UNC45A Unc-45 myosin chaperone A in Chlorocebus sabaeus

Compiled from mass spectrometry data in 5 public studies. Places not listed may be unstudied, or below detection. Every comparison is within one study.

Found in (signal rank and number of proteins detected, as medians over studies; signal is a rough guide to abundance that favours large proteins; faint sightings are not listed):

* Vero E6 cells  #870 of 5100 (2 studies, 500 to 1200)
* Vero E6 cells (Chlorocebus sabaeus with Severe acute respiratory syndrome coronavirus 2)  #880 of 4300 (4 studies, 530 to 2400)
* COS-7 cells  #1800 of 7900 (1 study)